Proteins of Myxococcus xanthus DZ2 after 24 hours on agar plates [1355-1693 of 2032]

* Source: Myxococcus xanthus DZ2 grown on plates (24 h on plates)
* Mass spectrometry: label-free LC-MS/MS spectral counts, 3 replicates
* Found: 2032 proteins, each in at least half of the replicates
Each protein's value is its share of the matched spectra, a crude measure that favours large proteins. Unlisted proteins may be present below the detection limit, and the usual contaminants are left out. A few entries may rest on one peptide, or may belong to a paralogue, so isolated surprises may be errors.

| id | description | abundance (ppm) | found in |
| --- | --- | --- | --- |
| WP_011553898.1 | hypothetical protein | 130 | 3/3 |
| WP_011551593.1 | hypothetical protein | 130 | 3/3 |
| WP_011550198.1 | hypothetical protein | 130 | 3/3 |
| WP_020478777.1 | N-acetylmuramoyl-L-alanine amidase | 130 | 3/3 |
| WP_026114185.1 | competence protein ComL | 130 | 3/3 |
| WP_011557216.1 | hypothetical protein | 130 | 3/3 |
| WP_011552630.1 | segregation protein B | 130 | 3/3 |
| WP_011552648.1 | SAM-dependent methyltransferase | 130 | 3/3 |
| WP_011556289.1 | FAD-linked oxidase | 130 | 3/3 |
| WP_011556030.1 | iron ABC transporter | 130 | 3/3 |
| WP_011555981.1 | chemotaxis protein W | 130 | 3/3 |
| WP_011555976.1 | methyl-accepting chemotaxis protein | 130 | 3/3 |
| gatA | Glutamyl-tRNA(Gln) amidotransferase subunit A | 130 | 3/3 |
| WP_011554359.1 | hypothetical protein | 130 | 3/3 |
| rbfA | Ribosome-binding factor A | 130 | 3/3 |
| WP_011552741.1 | two-component system response regulator | 130 | 3/3 |
| WP_020478667.1 | MFP transporter | 130 | 3/3 |
| WP_011555090.1 | serine/threonine protein kinase | 130 | 3/3 |
| WP_011552418.1 | hypothetical protein | 130 | 3/3 |
| WP_011557173.1 | 3-beta hydroxysteroid dehydrogenase | 130 | 3/3 |
| WP_011554782.1 | hypothetical protein | 130 | 3/3 |
| WP_011550380.1 | hypothetical protein | 130 | 3/3 |
| WP_026114219.1 | hypothetical protein | 130 | 3/3 |
| WP_011554706.1 | dolichyl-phosphate beta-D-mannosyltransferase | 130 | 3/3 |
| WP_011554645.1 | hypothetical protein | 130 | 3/3 |
| WP_011552122.1 | hypothetical protein | 130 | 3/3 |
| WP_011551597.1 | acyl dehydratase | 130 | 3/3 |
| rpmH | Large ribosomal subunit protein bL34 | 130 | 3/3 |
| WP_011556383.1 | hypothetical protein | 130 | 3/3 |
| WP_011550522.1 | glyoxalase | 130 | 3/3 |
| ftsH | ATP-dependent zinc metalloprotease FtsH | 130 | 3/3 |
| WP_011553769.1 | hypothetical protein | 130 | 3/3 |
| WP_011556495.1 | HPr kinase/phosphorylase | 130 | 3/3 |
| WP_011550613.1 | lactoylglutathione lyase | 130 | 3/3 |
| WP_011551717.1 | hypothetical protein | 130 | 3/3 |
| WP_011553120.1 | 50S ribosomal protein L33 | 130 | 3/3 |
| WP_011551595.1 | RNase J family beta-CASP ribonuclease | 130 | 3/3 |
| WP_011552634.1 | molybdenum cofactor biosynthesis protein MoaE | 130 | 3/3 |
| WP_020478185.1 | hypothetical protein | 130 | 3/3 |
| WP_011556940.1 | esterase | 130 | 3/3 |
| WP_011552735.1 | hypothetical protein | 130 | 3/3 |
| WP_011554728.1 | nucleoside triphosphate pyrophosphohydrolase | 120 | 3/3 |
| WP_011554725.1 | phosphate starvation protein PhoH | 110 | 3/3 |
| WP_026129749.1 | type II secretion protein, partial | 110 | 3/3 |
| WP_011554061.1 | ATP-dependent Clp protease ATP-binding subunit ClpX | 110 | 3/3 |
| MXAN_1986 | Nucleoside triphosphate pyrophosphatase | 110 | 2/3 |
| WP_011553966.1 | cyclase | 110 | 3/3 |
| WP_011554050.1 | acetoacetate metabolism regulatory protein AtoC | 110 | 3/3 |
| WP_011554459.1 | two-component system response regulator | 110 | 3/3 |
| WP_011557122.1 | membrane protein | 110 | 3/3 |
| WP_026114118.1 | hypothetical protein | 110 | 3/3 |
| WP_011553951.1 | polyketide beta-ketoacyl:ACP synthase | 110 | 3/3 |
| WP_011556631.1 | twitching motility protein PilT | 110 | 3/3 |
| WP_011555877.1 | 2-hydroxyhepta-2,4-diene-1,7-dioate isomerase | 110 | 3/3 |
| WP_011555923.1 | alpha/beta hydrolase | 110 | 3/3 |
| WP_020477624.1 | PEGA domain-containing protein | 110 | 3/3 |
| WP_011551991.1 | hypothetical protein | 110 | 2/3 |
| WP_020478482.1 | 6,7-dimethyl-8-ribityllumazine synthase | 110 | 3/3 |
| rpoZ | DNA-directed RNA polymerase subunit omega | 110 | 3/3 |
| WP_026114101.1 | diacylglycerol kinase | 110 | 3/3 |
| WP_026114043.1 | hypothetical protein | 110 | 3/3 |
| WP_011554076.1 | thiazole biosynthesis protein ThiF | 110 | 3/3 |
| WP_020477857.1 | hypothetical protein | 110 | 3/3 |
| WP_020478136.1 | haloacid dehalogenase | 110 | 3/3 |
| WP_011551483.1 | hypothetical protein | 110 | 3/3 |
| WP_011556615.1 | 1-(5-phosphoribosyl)-5-amino-4-imidazole-carboxylate carboxylase | 110 | 3/3 |
| WP_011552432.1 | carbamoyl-phosphate synthase | 110 | 3/3 |
| WP_011552138.1 | deoxyadenosine kinase | 110 | 3/3 |
| WP_011555942.1 | hypothetical protein | 110 | 3/3 |
| WP_011551159.1 | hypothetical protein | 110 | 3/3 |
| WP_011552761.1 | hypothetical protein | 110 | 3/3 |
| WP_011555142.1 | hypothetical protein | 110 | 3/3 |
| WP_011554249.1 | histidine kinase | 110 | 3/3 |
| WP_011556529.1 | thioredoxin | 110 | 3/3 |
| WP_020477756.1 | alpha/beta hydrolase | 110 | 3/3 |
| WP_011557068.1 | hypothetical protein | 110 | 3/3 |
| WP_011555897.1 | cytochrome c | 110 | 3/3 |
| WP_011554036.1 | UDP-glucose 4-epimerase | 110 | 3/3 |
| WP_011554683.1 | preprotein translocase subunit YajC | 110 | 3/3 |
| WP_011552037.1 | glycosyl transferase family 2 | 110 | 3/3 |
| WP_011551226.1 | molecular chaperone DnaJ | 110 | 3/3 |
| WP_011554156.1 | hypothetical protein | 110 | 3/3 |
| WP_026114181.1 | hypothetical protein | 110 | 3/3 |
| WP_011553686.1 | methyl-accepting chemotaxis protein | 110 | 3/3 |
| WP_011555658.1 | cytidine deaminase | 110 | 3/3 |
| WP_011556015.1 | tryptophan synthase subunit alpha | 110 | 3/3 |
| WP_011552177.1 | hypothetical protein | 110 | 3/3 |
| WP_011555081.1 | argininosuccinate lyase | 110 | 3/3 |
| WP_043611628.1 | sigma-54-dependent Fis family transcriptional regulator | 110 | 3/3 |
| WP_026114194.1 | hypothetical protein | 110 | 3/3 |
| WP_011555169.1 | L-asparaginase 1 | 110 | 3/3 |
| upp | Uracil phosphoribosyltransferase | 110 | 3/3 |
| WP_011550786.1 | organic hydroperoxide resistance protein | 110 | 3/3 |
| WP_011553564.1 | hypothetical protein | 110 | 3/3 |
| WP_011551444.1 | hypothetical protein | 110 | 3/3 |
| WP_002635080.1 | DNA-binding protein | 110 | 3/3 |
| WP_011554669.1 | magnesium chelatase | 110 | 3/3 |
| WP_020479180.1 | hypothetical protein | 110 | 3/3 |
| WP_011555975.1 | ATP-dependent Clp protease ATP-binding subunit ClpA | 110 | 3/3 |
| WP_020478754.1 | peptide transporter | 110 | 3/3 |
| WP_011552508.1 | hypothetical protein | 110 | 3/3 |
| surE | 5'-nucleotidase SurE | 110 | 3/3 |
| trmB | tRNA (guanine-N(7)-)-methyltransferase | 110 | 3/3 |
| WP_011551661.1 | hypothetical protein | 110 | 3/3 |
| WP_011553249.1 | serine/threonine protein kinase | 110 | 3/3 |
| WP_011555848.1 | aminoglycoside phosphotransferase | 110 | 3/3 |
| WP_011550549.1 | twitching motility protein | 110 | 3/3 |
| WP_011554077.1 | hypothetical protein | 110 | 3/3 |
| frzA | Protein FrzA | 110 | 3/3 |
| encD | Encapsulin nanocompartment cargo protein EncD | 110 | 3/3 |
| WP_026113883.1 | hypothetical protein | 110 | 3/3 |
| WP_026114307.1 | pseudouridine synthase | 110 | 3/3 |
| WP_011550876.1 | molecular chaperone DnaJ | 110 | 3/3 |
| WP_011551044.1 | short-chain dehydrogenase | 110 | 3/3 |
| WP_020477743.1 | hypothetical protein | 110 | 3/3 |
| WP_011555901.1 | phosphohydrolase | 110 | 3/3 |
| WP_011557028.1 | dienelactone hydrolase | 110 | 3/3 |
| WP_011554395.1 | thioesterase | 110 | 3/3 |
| WP_002633201.1 | phosphocarrier protein HPr | 110 | 3/3 |
| WP_002640911.1 | hypothetical protein | 110 | 3/3 |
| WP_011552745.1 | matrixin | 110 | 3/3 |
| WP_011556688.1 | hypothetical protein | 110 | 3/3 |
| WP_020478747.1 | polyketide synthase | 110 | 3/3 |
| WP_011555487.1 | phosphoglyceromutase | 110 | 3/3 |
| encB | Encapsulin nanocompartment cargo protein EncB | 110 | 3/3 |
| WP_011552479.1 | peptidyl-prolyl cis-trans isomerase | 110 | 3/3 |
| WP_011553394.1 |  | 110 | 3/3 |
| WP_044277744.1 | hypothetical protein | 110 | 3/3 |
| WP_011554110.1 | hypothetical protein | 110 | 3/3 |
| WP_011552484.1 | hypothetical protein | 110 | 3/3 |
| WP_011553242.1 |  | 110 | 3/3 |
| WP_011556242.1 | hypothetical protein | 110 | 3/3 |
| WP_011554416.1 | acetyltransferase | 110 | 3/3 |
| WP_011557108.1 | nicotinamidase | 110 | 3/3 |
| WP_011556715.1 | hypothetical protein | 110 | 3/3 |
| WP_020478846.1 | hypothetical protein | 110 | 3/3 |
| WP_011551085.1 | M14 family peptidase | 110 | 3/3 |
| WP_011557331.1 | two-component system response regulator | 110 | 3/3 |
| WP_026113957.1 | thioesterase, partial | 110 | 3/3 |
| WP_011553168.1 | antibiotic synthesis protein MbtH | 110 | 3/3 |
| WP_044277782.1 | hemin ABC transporter substrate-binding protein | 110 | 3/3 |
| WP_011554983.1 | ferredoxin | 110 | 3/3 |
| WP_011554338.1 | transcriptional regulator | 110 | 3/3 |
| WP_011557067.1 | long-chain-fatty-acid--CoA ligase | 110 | 3/3 |
| WP_011557268.1 | cell wall protein | 97 | 2/3 |
| WP_011553916.1 | hypothetical protein | 96 | 2/3 |
| WP_011550430.1 | (Fe-S)-binding protein | 96 | 3/3 |
| WP_011552547.1 | magnesium chelatase | 96 | 3/3 |
| WP_011554775.1 | phosphate-binding protein | 96 | 3/3 |
| WP_043612825.1 |  | 96 | 3/3 |
| WP_020478209.1 | chemotaxis protein | 96 | 3/3 |
| WP_011550967.1 | alcohol dehydrogenase | 96 | 3/3 |
| WP_011553507.1 | hypothetical protein | 96 | 3/3 |
| WP_011553801.1 | pilus assembly protein PilZ | 96 | 3/3 |
| WP_011554268.1 | glutaconate CoA-transferase | 96 | 3/3 |
| WP_011556413.1 | flagellar motor protein MotA | 96 | 3/3 |
| WP_011550333.1 | hypothetical protein | 96 | 3/3 |
| WP_011557356.1 | glycosyl transferase family 2 | 96 | 3/3 |
| WP_026114158.1 | GTP pyrophosphokinase | 96 | 3/3 |
| WP_011555127.1 | pesticin | 96 | 3/3 |
| WP_011554331.1 | hypothetical protein | 96 | 3/3 |
| WP_011551297.1 | hypothetical protein | 96 | 3/3 |
| WP_011551441.1 | hypothetical protein | 96 | 3/3 |
| WP_026113830.1 | hypothetical protein | 96 | 3/3 |
| popC | Subtilisin-like protease PopC | 95 | 3/3 |
| WP_020477628.1 | chromosome partitioning protein ParB | 95 | 3/3 |
| WP_043611988.1 | phosphoglucosamine mutase | 95 | 3/3 |
| WP_011553579.1 | chromosome partitioning protein Smc | 95 | 3/3 |
| WP_011556614.1 | TIGR00299 family protein | 95 | 3/3 |
| WP_026113795.1 | NAD-dependent epimerase | 95 | 3/3 |
| WP_011550361.1 | 3-oxoacyl-ACP synthase | 95 | 3/3 |
| mraZ | Transcriptional regulator MraZ | 95 | 3/3 |
| WP_011550841.1 | chemotaxis protein CheR | 95 | 3/3 |
| WP_011551489.1 | hypothetical protein | 95 | 3/3 |
| WP_011550577.1 | pyridine nucleotide-disulfide oxidoreductase | 95 | 3/3 |
| WP_011552852.1 | histidine kinase | 95 | 3/3 |
| WP_011553024.1 | hemolysin D | 95 | 3/3 |
| WP_011551807.1 | hypothetical protein | 95 | 3/3 |
| WP_026114179.1 | hypothetical protein | 95 | 3/3 |
| WP_026113877.1 | hypothetical protein | 95 | 3/3 |
| WP_011551517.1 | 3-dehydroquinate dehydratase | 95 | 3/3 |
| WP_043612742.1 | hypothetical protein | 95 | 3/3 |
| WP_011550525.1 | ribonuclease | 95 | 3/3 |
| WP_011557398.1 | alpha/beta hydrolase | 95 | 3/3 |
| WP_011551841.1 | hypothetical protein | 95 | 3/3 |
| WP_011552633.1 | hypothetical protein | 95 | 3/3 |
| WP_011550539.1 | GTP-binding protein YchF | 95 | 3/3 |
| WP_011553926.1 | 7,8-dihydro-8-oxoguanine-triphosphatase | 95 | 3/3 |
| WP_011556374.1 | isocitrate lyase | 95 | 3/3 |
| WP_020478354.1 | hypothetical protein | 95 | 3/3 |
| WP_011556131.1 | hypothetical protein | 95 | 3/3 |
| WP_011555305.1 | diguanylate cyclase | 95 | 3/3 |
| WP_011556750.1 | hypothetical protein | 95 | 3/3 |
| WP_020478229.1 | 2-isopropylmalate synthase | 95 | 3/3 |
| WP_011555778.1 | hypothetical protein | 95 | 3/3 |
| WP_020478199.1 | ABC transporter ATP-binding protein | 95 | 3/3 |
| WP_011555429.1 | glutathione S-transferase | 95 | 3/3 |
| WP_011557152.1 | hypothetical protein | 95 | 3/3 |
| WP_011550358.1 | aminotransferase | 95 | 3/3 |
| WP_011555653.1 | hypothetical protein | 95 | 3/3 |
| WP_011550328.1 | pyridine nucleotide-disulfide oxidoreductase | 95 | 3/3 |
| WP_051072357.1 | hypothetical protein | 95 | 3/3 |
| WP_011550771.1 | membrane protein | 95 | 3/3 |
| WP_011552596.1 | hypothetical protein | 95 | 3/3 |
| WP_011551706.1 | epimerase | 95 | 3/3 |
| WP_011557258.1 | hypothetical protein | 95 | 3/3 |
| WP_026113768.1 | EF-P lysine aminoacylase GenX | 95 | 3/3 |
| WP_011550843.1 | transcriptional regulator | 95 | 3/3 |
| WP_011552369.1 | hypothetical protein | 95 | 3/3 |
| WP_011550160.1 | capsular polysaccharide biosynthesis protein CapA | 95 | 3/3 |
| WP_011552022.1 | hypothetical protein | 95 | 3/3 |
| WP_011553137.1 | fructokinase | 95 | 3/3 |
| WP_011556784.1 | haloacid dehalogenase | 95 | 3/3 |
| WP_011555286.1 | hypothetical protein | 95 | 3/3 |
| WP_020478877.1 | hypothetical protein | 95 | 3/3 |
| dtd | D-aminoacyl-tRNA deacylase | 95 | 3/3 |
| WP_011551058.1 | acetoacetate metabolism regulatory protein AtoC | 95 | 3/3 |
| WP_011553445.1 | dTMP kinase | 95 | 3/3 |
| WP_011553650.1 | luciferase | 95 | 3/3 |
| WP_011557294.1 | hypothetical protein | 95 | 3/3 |
| WP_011551671.1 | aspartate aminotransferase | 95 | 3/3 |
| WP_011550729.1 | hypothetical protein | 95 | 3/3 |
| WP_011556829.1 | short-chain dehydrogenase | 95 | 3/3 |
| WP_011552660.1 | acyl-CoA thioesterase | 95 | 3/3 |
| WP_011553033.1 | metallophosphoesterase | 95 | 3/3 |
| WP_020478293.1 | peptidoglycan-binding protein LysM | 95 | 3/3 |
| WP_011554085.1 | non-ribosomal peptide synthetase | 95 | 3/3 |
| WP_011552766.1 | enoyl-CoA hydratase | 95 | 3/3 |
| WP_011551225.1 | RNA-binding protein | 95 | 3/3 |
| WP_011554192.1 | hypothetical protein | 94 | 2/3 |
| WP_011554891.1 | hypothetical protein | 94 | 3/3 |
| WP_011554624.1 | Rossman fold protein, TIGR00730 family | 94 | 3/3 |
| WP_026113910.1 | hypothetical protein | 94 | 3/3 |
| WP_011555457.1 | hypothetical protein | 94 | 3/3 |
| WP_026114138.1 | acetyltransferase | 94 | 3/3 |
| WP_026114173.1 | 16S rRNA maturation RNase YbeY | 94 | 3/3 |
| WP_026114252.1 | thymidylate synthase | 94 | 3/3 |
| WP_011555167.1 | hypothetical protein | 94 | 3/3 |
| WP_011552986.1 | ferredoxin | 94 | 3/3 |
| WP_011551743.1 | hypothetical protein | 94 | 3/3 |
| WP_011552629.1 | tRNA threonylcarbamoyladenosine biosynthesis protein TsaB | 94 | 3/3 |
| WP_011556748.1 | hypothetical protein | 94 | 3/3 |
| WP_026114095.1 | hypothetical protein | 94 | 3/3 |
| WP_011553472.1 | acetyltransferase | 94 | 3/3 |
| WP_020478798.1 | serine/threonine protein kinase | 94 | 3/3 |
| WP_011556247.1 | hypothetical protein | 94 | 3/3 |
| WP_011556416.1 | MarR family transcriptional regulator | 94 | 3/3 |
| WP_011554591.1 | non-ribosomal peptide synthase | 93 | 2/3 |
| AAD45389.1 | histidine protein kinase AsgD | 81 | 2/3 |
| WP_020478397.1 | DNA helicase | 80 | 2/3 |
| WP_011553582.1 | hypothetical protein | 80 | 2/3 |
| WP_011553823.1 | sigma-54-dependent Fis family transcriptional regulator | 80 | 2/3 |
| WP_011554597.1 | hypothetical protein | 80 | 2/3 |
| WP_011557275.1 | diguanylate cyclase | 80 | 2/3 |
| WP_011550245.1 | hypothetical protein | 80 | 2/3 |
| WP_011555012.1 | hypothetical protein | 80 | 3/3 |
| WP_011554786.1 | type IV secretion protein Rhs | 80 | 3/3 |
| WP_011550863.1 | helicase | 80 | 3/3 |
| WP_011554267.1 | glutaconate CoA-transferase | 80 | 3/3 |
| WP_011553952.1 | acyltransferase | 80 | 3/3 |
| WP_011550848.1 | histidine kinase | 80 | 3/3 |
| WP_011552006.1 | hypothetical protein | 80 | 3/3 |
| rlmE | Ribosomal RNA large subunit methyltransferase E | 80 | 3/3 |
| WP_011556805.1 | gramicidin S synthase | 80 | 3/3 |
| WP_043611942.1 | phosphoribosyltransferase | 80 | 3/3 |
| WP_011553266.1 | chorismate mutase | 80 | 3/3 |
| WP_011555580.1 | hypothetical protein | 80 | 3/3 |
| WP_011555613.1 | aerotolerance regulator BatD | 80 | 3/3 |
| WP_011556427.1 | 2-Cys peroxiredoxin | 80 | 3/3 |
| WP_011554191.1 | cyclase | 80 | 3/3 |
| WP_011554396.1 | phosphopantothenoylcysteine decarboxylase | 80 | 2/3 |
| WP_011553263.1 | hypothetical protein | 80 | 2/3 |
| WP_011554548.1 | hypothetical protein | 80 | 2/3 |
| WP_011552555.1 | DNA topoisomerase IV subunit B | 80 | 2/3 |
| WP_011556035.1 | cytochrome c oxidase subunit II | 80 | 2/3 |
| WP_011550516.1 | magnesium transporter | 80 | 2/3 |
| WP_011557131.1 | hypothetical protein | 79 | 3/3 |
| WP_043612651.1 | peptidase M64 | 79 | 3/3 |
| WP_020478852.1 | hypothetical protein | 79 | 3/3 |
| WP_011554424.1 | hypothetical protein | 79 | 3/3 |
| WP_011555219.1 | hypothetical protein | 79 | 3/3 |
| csgA | C-signal | 79 | 3/3 |
| WP_011551631.1 | short-chain dehydrogenase | 79 | 3/3 |
| WP_011554029.1 | sigma-54-dependent Fis family transcriptional regulator | 79 | 3/3 |
| WP_011550453.1 |  | 79 | 3/3 |
| WP_011555725.1 | pilus biosynthesis protein PilO | 79 | 3/3 |
| WP_011552532.1 | hypothetical protein | 79 | 3/3 |
| WP_011552728.1 | type II secretion system protein E | 79 | 3/3 |
| WP_011555672.1 | MBL fold hydrolase | 79 | 3/3 |
| WP_011551495.1 | two-component system response regulator | 79 | 3/3 |
| plsX | Phosphate acyltransferase | 79 | 3/3 |
| WP_011550837.1 | hypothetical protein | 79 | 3/3 |
| WP_011555503.1 | enoyl-CoA hydratase | 79 | 3/3 |
| WP_011551663.1 | transcriptional regulator | 79 | 3/3 |
| WP_020478150.1 | epimerase | 79 | 3/3 |
| WP_011556709.1 | glycosyl transferase family 2 | 79 | 3/3 |
| WP_011553696.1 | polyprenyl synthetase | 79 | 3/3 |
| WP_011551723.1 | hypothetical protein | 79 | 3/3 |
| WP_011553712.1 | glycosyl hydrolase | 79 | 3/3 |
| WP_011553101.1 | hypothetical protein | 79 | 3/3 |
| WP_020479152.1 | hypothetical protein | 79 | 3/3 |
| WP_043612386.1 | hypothetical protein | 79 | 3/3 |
| WP_011552878.1 | FAD-dependent oxidoreductase | 79 | 3/3 |
| WP_026113799.1 | DNA-directed RNA polymerase sigma-70 factor | 79 | 3/3 |
| WP_011552751.1 | methyl-accepting chemotaxis protein | 79 | 3/3 |
| WP_026114049.1 | ATP-dependent protease | 79 | 3/3 |
| WP_011556816.1 | hypothetical protein | 79 | 3/3 |
| WP_011554243.1 | acetoacetate metabolism regulatory protein AtoC | 79 | 3/3 |
| WP_026114204.1 | CoA transferase | 79 | 3/3 |
| WP_011554444.1 | two-component system sensor histidine kinase/response regulator | 79 | 3/3 |
| WP_011550644.1 | hypothetical protein | 79 | 3/3 |
| WP_011556214.1 |  | 79 | 3/3 |
| WP_026114246.1 | helicase | 79 | 3/3 |
| WP_011554933.1 | hypothetical protein | 79 | 3/3 |
| ruvB | Holliday junction branch migration complex subunit RuvB | 79 | 3/3 |
| WP_011555143.1 | radical SAM protein | 79 | 3/3 |
| WP_011555324.1 | MBL fold hydrolase | 79 | 3/3 |
| WP_011551161.1 | sulfatase | 79 | 3/3 |
| WP_011555827.1 | hypothetical protein | 79 | 3/3 |
| WP_026114316.1 | MBL fold metallo-hydrolase | 79 | 3/3 |
| WP_011550457.1 | dipeptide epimerase | 79 | 3/3 |
| rpsT | Small ribosomal subunit protein bS20 | 79 | 2/3 |
| WP_011554790.1 | type VI secretion system protein IcmF | 79 | 2/3 |
| WP_011557263.1 | hypothetical protein | 79 | 3/3 |
| WP_011556507.1 | hypothetical protein | 79 | 3/3 |
| WP_043613138.1 | esterase | 79 | 3/3 |
| WP_011554073.1 | hypothetical protein | 79 | 3/3 |
| WP_026113769.1 | chromosome segregation protein SMC | 79 | 3/3 |
| WP_011555290.1 | multifunctional 2',3'-cyclic-nucleotide 2'-phosphodiesterase/5'-nucleotidase/3'-nucleotidase | 79 | 3/3 |
| WP_020478918.1 | NADH-quinone oxidoreductase subunit L | 79 | 3/3 |
| WP_011552860.1 | hypothetical protein | 79 | 3/3 |
| WP_011554641.1 | FHA domain-containing protein | 79 | 3/3 |
| WP_020478223.1 | non-ribosomal peptide synthetase | 79 | 3/3 |
| WP_011554356.1 | polyisoprenoid-binding protein | 79 | 3/3 |
| WP_011553330.1 | peptidase S8 | 79 | 3/3 |
| WP_011553559.1 | 2-succinyl-6-hydroxy-2,4-cyclohexadiene-1-carboxylate synthase | 79 | 3/3 |
| WP_011554215.1 | molybdopterin molybdenumtransferase MoeA | 79 | 3/3 |
| WP_011551546.1 | transcriptional regulator | 79 | 3/3 |
| WP_011551219.1 | hypothetical protein | 79 | 3/3 |